**TPD3 (Protein phosphatase PP2A regulatory subunit A), Saccharomyces cerevisiae [P31383]**

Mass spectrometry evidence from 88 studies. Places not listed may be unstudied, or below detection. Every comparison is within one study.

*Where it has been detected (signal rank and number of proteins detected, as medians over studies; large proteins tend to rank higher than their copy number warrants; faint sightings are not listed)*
• meiotic cells — #490 of 2600 (1 study)
• colonies — #560 of 2500 (1 study)
• cultured cells — #750 of 3000 (81 studies, middle half 510 to 850)

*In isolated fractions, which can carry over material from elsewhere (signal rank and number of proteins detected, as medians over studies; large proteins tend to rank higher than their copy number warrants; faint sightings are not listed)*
• cultured cells, crude membranes — #530 of 3500 (1 study)
• cultured cells, carbonate-washed membranes — #490 of 2900 (1 study)
• cultured cells, soluble fraction — #640 of 2700 (1 study)
• cultured cells, cytosol — #700 of 2600 (1 study)
• cultured cells, insoluble fraction — #830 of 3200 (2 studies, 810 to 850)

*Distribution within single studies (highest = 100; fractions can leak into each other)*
• fractions of cultured cells: whole 100, carbonate-washed membranes 79, crude membranes 71, ER membranes, Rtn1 immunoisolation 54
• fractions of cultured cells: cytosol 100, 3,000 g pellet 48, 1,000 g pellet 47, 6,000 g pellet 47, down to 78,000 g pellet 27

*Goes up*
• clarified lysate of Saccharomyces cerevisiae BY4742 cells from log-phase culture | desiccated and rehydrated soluble fraction vs total lysate | 2× (n=3)

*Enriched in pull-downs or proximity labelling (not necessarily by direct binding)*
• affinity purifications of Sgo1-6His-3Flag from Saccharomyces cerevisiae cells arrested in benomyl vs affinity purifications from Saccharomyces cerevisiae cells arrested in benomyl | Sgo1-6His-3Flag pull-down vs untagged control | quantified only in wild-type Sgo1 (n=3)
• anti-FLAG pull-downs of Sgo1-6His-3FLAG from benomyl-arrested Saccharomyces cerevisiae cells vs anti-FLAG pull-downs of untagged Sgo1 from benomyl-arrested Saccharomyces cerevisiae cells | Sgo1-FLAG pull-down vs untagged control | 3× (n=5)
• pull-downs from Saccharomyces cerevisiae cell lysates | microcystin-LR beads (rapamycin-treated cells) vs empty beads | 5.2× (n=3)
• pull-downs from Saccharomyces cerevisiae cell lysates | microcystin-LR beads (exponentially growing cells) vs empty beads | 5× (n=3)
• pull-downs with peptide-coupled SulfoLink beads from cytosolic fractions of Saccharomyces cerevisiae grown on glycerol medium | Tom6 wild-type trap-peptide pull-down vs cysteine-blocked control beads | 5.7× (n=3)
• pull-downs with peptide-coupled SulfoLink beads from cytosolic fractions of Saccharomyces cerevisiae grown on glycerol medium | Tom6 Pfa trap-peptide pull-down vs cysteine-blocked control beads | 5.1× (n=3)

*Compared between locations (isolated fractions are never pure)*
• high-speed sedimentation fractions of cross-linked lysate of Saccharomyces cerevisiae cells expressing Myc-tagged Tpk3 | pellet vs supernatant fraction, unstressed | 2.8× lower (n=3)